Title: H-2 class I histocompatibility antigen, L-D alpha chain (I79_025552) in Cricetulus griseus [G3INM4]

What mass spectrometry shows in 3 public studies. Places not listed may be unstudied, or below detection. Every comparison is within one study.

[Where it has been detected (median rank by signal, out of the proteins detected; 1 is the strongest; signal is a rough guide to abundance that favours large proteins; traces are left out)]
* CHO-K1 cells; rank 2300 of 5000 (2 studies, 1500 to 3000)
* CHO-K1GS cells; rank 2500 of 4700 (1 study)

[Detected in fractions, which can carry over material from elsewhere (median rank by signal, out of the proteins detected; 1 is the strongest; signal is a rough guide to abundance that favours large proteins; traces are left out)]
* CHO cells, subcellular fractions pooled; rank 1400 of 4600 (1 study)

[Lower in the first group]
* non-antibody-producing CHO-K1GS cells grown in shake-flask culture | stationary phase (168 h) vs exponential growth phase (96 h) | 1.5x (n=4)